== 3-Oxo-1,8-octanedicarboxylic acid ==

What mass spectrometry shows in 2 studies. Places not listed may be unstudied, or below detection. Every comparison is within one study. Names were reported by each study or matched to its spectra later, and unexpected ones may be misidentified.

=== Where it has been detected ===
urine (Homo sapiens); 1 study
cecal contents (Mus musculus); 1 study
cecal contents (Mus musculus with Eggerthella lenta); 1 study
large intestine contents (Mus musculus); 1 study
large intestine contents (Mus musculus with Eggerthella lenta); 1 study
small intestine contents (Mus musculus); 1 study
small intestine contents (Mus musculus with Eggerthella lenta); 1 study